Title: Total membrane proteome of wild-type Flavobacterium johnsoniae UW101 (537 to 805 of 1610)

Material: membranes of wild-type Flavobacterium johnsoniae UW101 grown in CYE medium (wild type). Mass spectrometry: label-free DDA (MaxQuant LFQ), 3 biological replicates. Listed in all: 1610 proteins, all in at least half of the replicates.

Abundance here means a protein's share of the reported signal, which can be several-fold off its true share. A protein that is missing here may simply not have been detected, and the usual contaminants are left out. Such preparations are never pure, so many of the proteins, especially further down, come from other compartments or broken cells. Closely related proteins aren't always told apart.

Efflux transporter, RND family, MFP subunit (Fjoh_1672) [A5FJB3]: 0.024%; Transcriptional regulator, AsnC family (Fjoh_2805) [A5FG46]: 0.024%; 6-phosphogluconate dehydrogenase, decarboxylating (Fjoh_4799) [A5FAH3]: 0.024%; Transcriptional regulator, LacI family (Fjoh_1615) [A5FJH4]: 0.024%; Transketolase, central region (Fjoh_0049) [A5FNX8]: 0.024%; YaiO family beta-barrel domain-containing protein (Fjoh_3923) [A5FCY8]: 0.024%; tRNA N6-adenosine threonylcarbamoyltransferase (tsaD) [A5FB27]: 0.024%; GDSL-like Lipase/Acylhydrolase family protein (Fjoh_0247) [A5FND3]: 0.024%; Candidate alpha-glycosyltransferase Glycosyltransferase family 4 (Fjoh_0340) [A5FN35]: 0.024%; RNA polymerase sigma factor (Fjoh_2945) [A5FFP9]: 0.024%; Amino acid permease-associated region (Fjoh_2130) [A5FI07]: 0.024%; WavE lipopolysaccharide synthesis (Fjoh_0346) [A5FN41]: 0.023%; Nucleotidyl transferase (Fjoh_0349) [A5FN27]: 0.023%; Uncharacterized protein (Fjoh_0984) [A5FL98]: 0.023%; GldA (gldA) [A5FJR5]: 0.023%; Transcription termination factor-like protein (Fjoh_2202) [A5FHT9]: 0.023%; DNA-directed DNA polymerase (Fjoh_1310) [A5FKC9]: 0.023%; Succinate--CoA ligase [ADP-forming] subunit beta (sucC) [A5FHX8]: 0.023%; Metallophosphoesterase (Fjoh_4929) [A5FA43]: 0.023%; RagB/SusD domain protein (Fjoh_1406) [A5FK32]: 0.023%; LemA family protein (Fjoh_2124) [A5FI19]: 0.023%; ribonucleoside-diphosphate reductase (Fjoh_0522) [A5FMM1]: 0.023%; Branched-chain-amino-acid aminotransferase (Fjoh_4770) [A5FAK5]: 0.023%; Hypothetical lipoprotein (Fjoh_1407) [A5FK33]: 0.022%; DUF4254 domain-containing protein (Fjoh_1045) [A5FL35]: 0.022%; Inorganic pyrophosphatase (ppa) [A5FJW5]: 0.022%; Sodium/hydrogen exchanger (Fjoh_5016) [A5F9V8]: 0.022%.
Iron-containing alcohol dehydrogenase (Fjoh_0760) [A5FLW9]: 0.022%; Dipeptidyl-peptidase (Fjoh_0416) [A5FMW8]: 0.022%; Uncharacterized conserved protein UCP016719 (Fjoh_4816) [A5FAF7]: 0.022%; Aldehyde dehydrogenase (Fjoh_2967) [A5FFM7]: 0.022%; BatD-like protein (Fjoh_0722) [A5FM14]: 0.022%; DNA polymerase III subunit gamma/tau (dnaX) [A5FB95]: 0.022%; Ferredoxin (Fjoh_1048) [A5FL38]: 0.022%; Large ribosomal subunit protein uL10 (rplJ) [A5FIJ1]: 0.022%; Cystathionine beta-synthase (Fjoh_1927) [A5FIK4]: 0.022%; Multi antimicrobial extrusion protein MatE (Fjoh_1062) [A5FL21]: 0.022%; 3-deoxy-D-manno-octulosonic acid transferase (Fjoh_1726) [A5FJ66]: 0.021%; Sodium/hydrogen exchanger (Fjoh_4708) [A5FAS1]: 0.021%; TonB-dependent siderophore receptor (Fjoh_4039) [A5FCM0]: 0.021%; Peptidase S45, penicillin amidase (Fjoh_0502) [A5FMN7]: 0.021%; DUF3127 domain-containing protein (Fjoh_1594) [A5FJI5]: 0.021%; Tetratricopeptide repeat protein (Fjoh_2866) [A5FFY9]: 0.021%; RagB/SusD domain protein (Fjoh_2712) [A5FGD1]: 0.021%; Peptidase S9, prolyl oligopeptidase active site domain protein (Fjoh_0636) [A5FM97]: 0.021%; DEAD/DEAH box helicase domain protein (Fjoh_2613) [A5FGM8]: 0.021%; DUF4834 family protein (Fjoh_2423) [A5FH63]: 0.021%; GTP cyclohydrolase 1 (folE) [A5FHM7]: 0.021%; Aminoacyl-histidine dipeptidase (Fjoh_2400) [A5FH86]: 0.021%; 5-Nucleotidase domain protein (Fjoh_3472) [A5FE84]: 0.021%; Hemolysin (Fjoh_0419) [A5FMX1]: 0.021%; UDP-N-acetylglucosamine 1-carboxyvinyltransferase (murA) [A5FNP8]: 0.021%; DNA mismatch repair protein MutS domain protein (Fjoh_2709) [A5FGE2]: 0.021%; Transcriptional regulator, LysR family (Fjoh_4767) [A5FAK2]: 0.021%.
Short-chain dehydrogenase/reductase SDR (Fjoh_3826) [A5FD86]: 0.021%; Large ribosomal subunit protein uL23 (rplW) [A5FMZ8]: 0.021%; OstA family protein (Fjoh_2592) [A5FGP3]: 0.021%; Hypothetical lipoprotein (Fjoh_0117) [A5FNS0]: 0.021%; GTP cyclohydrolase (Fjoh_2421) [A5FH77]: 0.021%; D-methionine transport system permease protein MetI (Fjoh_3985) [A5FCT0]: 0.021%; Metallophosphoesterase (Fjoh_1623) [A5FJG5]: 0.02%; Helicase HerA-like C-terminal domain-containing protein (Fjoh_0494) [A5FMP5]: 0.02%; Hypothetical lipoprotein (Fjoh_4720) [A5FAP7]: 0.02%; ABC transporter related (Fjoh_4932) [A5FA38]: 0.02%; Glycosyltransferase family 4 (Fjoh_1038) [A5FL46]: 0.02%; Exodeoxyribonuclease III Xth (Fjoh_0832) [A5FLQ0]: 0.02%; GCN5-related N-acetyltransferase (Fjoh_2015) [A5FIB9]: 0.02%; Acyl-CoA dehydrogenase domain protein (Fjoh_0455) [A5FMS2]: 0.02%; Heme A synthase (ctaA) [A5FA69]: 0.02%; RNA methylase (Fjoh_2495) [A5FH00]: 0.02%; Peptidase subfamily M23B-like protein (Fjoh_0732) [A5FM09]: 0.02%; Thioesterase (Fjoh_0193) [A5FNJ3]: 0.02%; Ferrous iron transport protein B (Fjoh_0962) [A5FLB8]: 0.02%; acetyl-CoA C-acetyltransferase (Fjoh_4612) [A5FB08]: 0.02%; BatB-like protein (Fjoh_0720) [A5FM12]: 0.02%; Zn-dependent hydrolase of the beta-lactamase fold-like protein (Fjoh_4699) [A5FAR2]: 0.02%; SprC (sprC) [A1E5U3]: 0.02%; Phosphoenolpyruvate carboxykinase (ATP) (pckA) [A5FK68]: 0.02%; Superoxide dismutase (Fjoh_4761) [A5FAL1]: 0.02%; Metallophosphoesterase (Fjoh_0595) [A5FME0]: 0.02%; Phosphomannomutase (Fjoh_4504) [A5FBA9]: 0.02%.
Uroporphyrinogen-III synthase (Fjoh_0556) [A5FMI7]: 0.02%; Chain length determinant protein (Fjoh_1029) [A5FL56]: 0.019%; Peptidase (Fjoh_1097) [A5FKZ1]: 0.019%; SnoaL-like domain-containing protein (Fjoh_2797) [A5FG52]: 0.019%; TIGR02453 family protein (Fjoh_0215) [A5FNG1]: 0.019%; S1 motif domain-containing protein (Fjoh_2783) [A5FG69]: 0.019%; S-adenosylmethionine synthase (metK) [A5FJU1]: 0.019%; Malonyl CoA-acyl carrier protein transacylase (Fjoh_1730) [A5FJ54]: 0.019%; DUF808 domain-containing protein (Fjoh_3419) [A5FEC8]: 0.019%; Phosphoglycerate kinase (pgk) [A1E5U7]: 0.019%; tRNA uridine(34) hydroxylase (trhO) [A5FLI0]: 0.019%; Thioredoxin family protein (Fjoh_0571) [A5FMG8]: 0.019%; Uncharacterized protein (Fjoh_0411) [A5FMX9]: 0.019%; Major facilitator superfamily MFS_1 (Fjoh_1261) [A5FKH0]: 0.019%; Candidate beta-glycosyltransferase Glycosyltransferase family 2 (Fjoh_0448) [A5FMT3]: 0.019%; Hypothetical lipoprotein (Fjoh_4803) [A5FAG0]: 0.019%; Nicotinate-nucleotide adenylyltransferase (Fjoh_2441) [A5FH54]: 0.019%; Outer membrane efflux protein (Fjoh_1266) [A5FKH5]: 0.019%; Fe-S oxidoreductase-like protein (Fjoh_4583) [A5FB45]: 0.019%; L-threonylcarbamoyladenylate synthase (Fjoh_2512) [A5FGX4]: 0.019%; Candidate GDP-Man: lipid-phosphate beta-mannosyltransferase Glycosyltransferase family 2 (Fjoh_0554) [A5FMI5]: 0.019%; ATP-dependent DNA helicase RecQ (Fjoh_0281) [A5FNA4]: 0.019%; Methyltransferase FkbM family (Fjoh_0324) [A5FN58]: 0.019%; GH3 auxin-responsive promoter (Fjoh_1713) [A5FJ81]: 0.019%; Magnesium transport protein CorA (corA) [A5FE26]: 0.019%; Alanine--tRNA ligase (alaS) [A5FIP9]: 0.019%; Peptidase family M1, membrane alanine aminopeptidase (Fjoh_1191) [A5FKP8]: 0.019%.
DUF4369 domain-containing protein (Fjoh_3728) [A5FDH7]: 0.018%; Alpha-2-macroglobulin domain protein (Fjoh_1529) [A5FJR3]: 0.018%; DNA-binding protein (Fjoh_2199) [A5FHT6]: 0.018%; Integral membrane protein TerC (Fjoh_2343) [A5FHE0]: 0.018%; Bifunctional purine biosynthesis protein PurH (purH) [A5FJX9]: 0.018%; Peptidase S41, subfamily S41A unassigned peptidases (Fjoh_0093) [A5FNT1]: 0.018%; ATPase associated with various cellular activities, AAA_3 (Fjoh_1950) [A5FII6]: 0.018%; UvrABC system protein A (Fjoh_4509) [A5FBB4]: 0.018%; Candidate beta-glycosyltransferase Glycosyltransferase family 2 (Fjoh_3463) [A5FE90]: 0.018%; OmpA/MotB domain protein (Fjoh_2321) [A5FHI0]: 0.018%; 2,3-bisphosphoglycerate-independent phosphoglycerate mutase (gpmI) [A5FJ26]: 0.018%; Acyl-(Acyl-carrier-protein)--UDP-N-acetylglucosamine O-acyltransferase (Fjoh_2902) [A5FFU0]: 0.018%; ABC transporter related (Fjoh_2454) [A5FH35]: 0.018%; Serine hydroxymethyltransferase (glyA) [A5FEF4]: 0.018%; Uncharacterized protein (Fjoh_4367) [A5FBP1]: 0.018%; ribonucleoside-diphosphate reductase (Fjoh_4066) [A5FCJ5]: 0.018%; Na+/solute symporter (Fjoh_4818) [A5FAF9]: 0.018%; Phosphate transporter (Fjoh_2578) [A5FGR2]: 0.018%; Phage shock protein C, PspC (Fjoh_0196) [A5FNI3]: 0.018%; ABC transporter related, ATPase component (Fjoh_1096) [A5FKZ0]: 0.018%; 2,3,4,5-tetrahydropyridine-2,6-dicarboxylate N-succinyltransferase (Fjoh_2524) [A5FGW7]: 0.018%; 3-oxoacyl-[acyl-carrier-protein] reductase (Fjoh_2889) [A5FFW2]: 0.018%; Lysine--tRNA ligase (lysS) [A5FIL3]: 0.018%; peptidylprolyl isomerase (Fjoh_2367) [A5FHB9]: 0.018%; Nucleotidyl transferase (Fjoh_0347) [A5FN42]: 0.018%; Nitroreductase (Fjoh_4487) [A5FBD8]: 0.018%; DUF58 domain-containing protein (Fjoh_2227) [A5FHR9]: 0.018%.
Hypothetical lipoprotein (Fjoh_1435) [A5FK08]: 0.018%; Dehydrogenase, E1 component (Fjoh_2840) [A5FG15]: 0.018%; Metallophosphoesterase (Fjoh_3473) [A5FE85]: 0.018%; 3-deoxy-8-phosphooctulonate synthase (Fjoh_3513) [A5FE37]: 0.017%; Thioesterase superfamily protein (Fjoh_2108) [A5FI31]: 0.017%; Sigma 54 modulation protein/ribosomal protein S30EA (Fjoh_1935) [A5FIJ8]: 0.017%; ABC-type Na+ efflux pump permease component-like protein (Fjoh_5048) [A5F9S1]: 0.017%; Outer membrane protein beta-barrel domain-containing protein (Fjoh_1083) [A5FL07]: 0.017%; Hypoxanthine phosphoribosyltransferase (Fjoh_0421) [A5FMV8]: 0.017%; Amino acid permease-associated region (Fjoh_1961) [A5FII1]: 0.017%; Transketolase domain protein (Fjoh_4512) [A5FBA2]: 0.017%; Zinc finger, SWIM domain protein (Fjoh_4732) [A5FAP2]: 0.017%; Aspartate-semialdehyde dehydrogenase (asd) [A5FKA9]: 0.017%; Uncharacterized protein (Fjoh_5038) [A5F9T4]: 0.017%; Hypothetical lipoprotein (Fjoh_0008) [A5FP15]: 0.017%; Uncharacterized protein (Fjoh_4324) [A5FBU3]: 0.017%; ABC transporter related (Fjoh_2622) [A5FGL8]: 0.017%; Efflux transporter, RND family, MFP subunit (Fjoh_3345) [A5FEL1]: 0.017%; DUF937 domain-containing protein (Fjoh_1383) [A5FK51]: 0.017%; Acyl-CoA dehydrogenase domain protein (Fjoh_4756) [A5FAM0]: 0.017%; Hypothetical lipoprotein (Fjoh_0263) [A5FNB9]: 0.017%; Peptidoglycan hydrolase (Fjoh_1913) [A5FIM2]: 0.017%; Candidate beta-glycosyltransferase Glycosyltransferase family 2 (Fjoh_0343) [A5FN38]: 0.017%; NH(3)-dependent NAD(+) synthetase (Fjoh_1792) [A5FJ01]: 0.017%; Hemerythrin HHE cation binding domain protein (Fjoh_4057) [A5FCK3]: 0.017%; Ribosome-recycling factor (frr) [A5FMF6]: 0.017%; Candidate beta-glycosidase Glycoside hydrolase family 16 (Fjoh_2434) [A5FH59]: 0.017%.
Acyl-(Acyl-carrier-protein) desaturase (Fjoh_0968) [A5FLC3]: 0.017%; Uncharacterized protein (Fjoh_1439) [A5FJZ9]: 0.016%; DNA 3-5 helicase (Fjoh_2924) [A5FFS5]: 0.016%; TonB-dependent receptor (Fjoh_0821) [A5FLQ6]: 0.016%; Beta-xylanase (Fjoh_1996) [A5FIE5]: 0.016%; Peptidase family S9B, dipeptidylpeptidase IV domain protein (Fjoh_1419) [A5FK22]: 0.016%; TonB-dependent siderophore receptor (Fjoh_2282) [A5FHK9]: 0.016%; Candidate alpha-glycosyltransferase Glycosyltransferase family 4 (Fjoh_2517) [A5FGX9]: 0.016%; Glycosyl transferase family 2 (Fjoh_1032) [A5FL59]: 0.016%; DUF6377 domain-containing protein (Fjoh_4332) [A5FBS1]: 0.016%; Glu/Leu/Phe/Val dehydrogenase, C terminal (Fjoh_0457) [A5FMS4]: 0.016%; Ribonucleoside-diphosphate reductase, alpha chain (Fjoh_4065) [A5FCJ4]: 0.016%; Non-specific serine/threonine protein kinase (Fjoh_1760) [A5FJ22]: 0.016%; Ribosomal RNA small subunit methyltransferase A (rsmA) [A5FLP4]: 0.016%; Heavy metal translocating P-type ATPase (Fjoh_3344) [A5FEL0]: 0.016%; Peptidoglycan glycosyltransferase (Fjoh_1455) [A5FJX5]: 0.016%; Glycosyl hydrolase-like 10 domain-containing protein (Fjoh_4809) [A5FAG6]: 0.016%; Hypothetical lipoprotein (Fjoh_2891) [A5FFW4]: 0.016%; UBA/THIF-type NAD/FAD binding protein (Fjoh_2776) [A5FG62]: 0.016%; Hypothetical lipoprotein (Fjoh_1606) [A5FJI1]: 0.016%; GDP-L-fucose synthase (fcl) [A5FN44]: 0.016%; Methionine aminopeptidase (map) [A5FJ24]: 0.016%; Cytosine-specific methyltransferase (Fjoh_0652) [A5FM76]: 0.016%; Two component transcriptional regulator, LytTR family (Fjoh_3483) [A5FE78]: 0.016%; Type III restriction enzyme, res subunit (Fjoh_2849) [A5FG06]: 0.016%; Ribonuclease R (rnr) [A5FL71]: 0.016%; Amidohydrolase (Fjoh_2449) [A5FH47]: 0.016%.
Candidate alpha-glycosyltransferase Glycosyltransferase family 4 (Fjoh_2513) [A5FGX5]: 0.015%; Outer membrane chaperone Skp (OmpH) (Fjoh_1689) [A5FJA2]: 0.015%; ABC transporter related (Fjoh_2200) [A5FHT7]: 0.015%; Molecular chaperone HSP90 family-like protein (Fjoh_2572) [A5FGS4]: 0.015%; Large-conductance mechanosensitive channel (mscL) [A5FKC3]: 0.015%; Peptidase subfamily M20A peptidase dimerisation domain protein (Fjoh_1360) [A5FK78]: 0.015%; Malate dehydrogenase (mdh) [A5FHP3]: 0.015%; Endolytic murein transglycosylase (mltG) [A5FP23]: 0.015%; Pseudouridine synthase (Fjoh_0236) [A5FNF2]: 0.015%; Nucleoid-associated protein Fjoh_2555 (Fjoh_2555) [A5FGU0]: 0.015%; SusC-like TonB-dependent receptor (Fjoh_2711) [A5FGE4]: 0.015%; Xylose isomerase (xylA) [A5FID3]: 0.015%; Hypothetical lipoprotein (Fjoh_2832) [A5FG07]: 0.015%; Nucleoside recognition domain protein (Fjoh_0879) [A5FLK4]: 0.015%; Cytochrome C oxidase Cbb3 (Fjoh_2540) [A5FGU4]: 0.015%; UvrABC system protein C (uvrC) [A5FM03]: 0.015%; Phosphoserine aminotransferase (serC) [A5FH28]: 0.015%; Beta sliding clamp (Fjoh_2720) [A5FGC6]: 0.015%; Nickel-dependent hydrogenase, large subunit (Fjoh_3907) [A5FD05]: 0.015%; UvrABC system protein A (Fjoh_2429) [A5FH69]: 0.015%; Demethylmenaquinone methyltransferase (menG) [A5FJX1]: 0.015%; Uncharacterized protein (Fjoh_2959) [A5FFN3]: 0.015%; Glutamine synthetase (Fjoh_2344) [A5FHE1]: 0.015%; Carbamoyl phosphate synthase small chain (carA) [A5FN13]: 0.015%; Ligand-binding SRPBCC domain-containing protein (Fjoh_0060) [A5FNX5]: 0.014%; asparagine synthase (glutamine-hydrolyzing) (Fjoh_2252) [A5FHP0]: 0.014%; Potassium-transporting ATPase KdpC subunit (kdpC) [A5FIF7]: 0.014%.
Cell wall hydrolase/autolysin (Fjoh_4585) [A5FB32]: 0.014%; Beta-ketoacyl-[acyl-carrier-protein] synthase III (fabH) [A5FEX0]: 0.014%; Aldo/keto reductase (Fjoh_0714) [A5FM22]: 0.014%; Uncharacterized protein (Fjoh_4288) [A5FBW9]: 0.014%; Histidine ammonia-lyase (Fjoh_1109) [A5FKY3]: 0.014%; NADH:ubiquinone reductase (non-electrogenic) (Fjoh_2851) [A5FFZ2]: 0.014%; GTPase Obg (obg) [A5FMX0]: 0.014%; ABC3 transporter permease protein domain-containing protein (Fjoh_0483) [A5FMP7]: 0.014%; Hypothetical lipoprotein (Fjoh_4673) [A5FAT9]: 0.014%; Peptidase families S8 and S53, subtilisin, kexin, sedolisin (Fjoh_1190) [A5FKP7]: 0.014%; Phosphoribosyltransferase (Fjoh_4547) [A5FB68]: 0.014%; Hypothetical lipoprotein (Fjoh_0625) [A5FMA3]: 0.014%; Cystathionine gamma-synthase (Fjoh_2131) [A5FI08]: 0.014%; Uncharacterized protein (Fjoh_3471) [A5FE83]: 0.014%; Ferritin (Fjoh_0866) [A5FLM1]: 0.014%; Hypothetical lipoprotein (Fjoh_0197) [A5FNI4]: 0.014%; Aminotransferase, class V (Fjoh_2795) [A5FG50]: 0.014%; N-succinylornithine carbamoyltransferase (argF) [A5FEC2]: 0.014%; acetate--CoA ligase (Fjoh_2859) [A5FFY2]: 0.014%; FeS assembly protein SufB (Fjoh_1184) [A5FKQ8]: 0.014%; Glycosyl transferase family 2 (Fjoh_2516) [A5FGX8]: 0.014%; Ribosomal RNA small subunit methyltransferase H (rsmH) [A5FIX6]: 0.014%; Protein GrpE (grpE) [A5F9S4]: 0.014%; Ketol-acid reductoisomerase (NADP(+)) (ilvC) [A5FFY3]: 0.014%; tRNA (guanine-N(7)-)-methyltransferase (trmB) [A5FKA8]: 0.014%; Holliday junction branch migration complex subunit RuvB (ruvB) [A5FJE5]: 0.014%; Na+/H+ antiporter (Fjoh_4062) [A5FCK8]: 0.014%.
Ribosome-binding ATPase YchF (ychF) [A5FH20]: 0.013%; Hypothetical lipoprotein (Fjoh_0097) [A5FNT5]: 0.013%; Putative auto-transporter adhesin head GIN domain-containing protein (Fjoh_0198) [A5FNI5]: 0.013%; DUF1573 domain-containing protein (Fjoh_1722) [A5FJ62]: 0.013%; Uncharacterized protein (Fjoh_0278) [A5FNA1]: 0.013%; 1-acyl-sn-glycerol-3-phosphate acyltransferase (Fjoh_0989) [A5FLA3]: 0.013%; Hypothetical lipoprotein (Fjoh_4978) [A5F9Z8]: 0.013%; aldehyde dehydrogenase (NAD(+)) (Fjoh_1225) [A5FKL2]: 0.013%; Electron transfer flavoprotein, alpha subunit (Fjoh_1473) [A5FJW0]: 0.013%; acetyl-CoA C-acyltransferase (Fjoh_4755) [A5FAL9]: 0.013%; Transcription-repair-coupling factor (mfd) [A5FKM8]: 0.013%; Outer membrane protein beta-barrel domain-containing protein (Fjoh_2498) [A5FGZ4]: 0.013%; Hydrolase or acyltransferase (Alpha/beta hydrolase superfamily)-like protein (Fjoh_2741) [A5FGA9]: 0.013%; DUF3754 domain-containing protein (Fjoh_1825) [A5FIW5]: 0.013%; ABC transporter, transmembrane region (Fjoh_4668) [A5FAV1]: 0.013%; ABC transport system permease protein (Fjoh_5053) [A5F9R6]: 0.013%; DUF4294 domain-containing protein (Fjoh_2737) [A5FGB5]: 0.013%; Hypothetical lipoprotein (Fjoh_2433) [A5FH58]: 0.013%; Uncharacterized protein (Fjoh_1443) [A5FJZ0]: 0.013%; Polynucleotide adenylyltransferase/metal dependent phosphohydrolase (Fjoh_4906) [A5FA68]: 0.013%; Transcriptional regulator, LysR family (Fjoh_0758) [A5FLW8]: 0.013%; Aspartate carbamoyltransferase catalytic subunit (pyrB) [A5FB79]: 0.013%; Adenylosuccinate lyase (Fjoh_5015) [A5F9V7]: 0.013%; Uncharacterized protein (Fjoh_4680) [A5FAU6]: 0.013%; 3-dehydroquinate synthase (Fjoh_2812) [A5FG37]: 0.013%; Conserved hypothetical membrane protein (Fjoh_2450) [A5FH48]: 0.013%.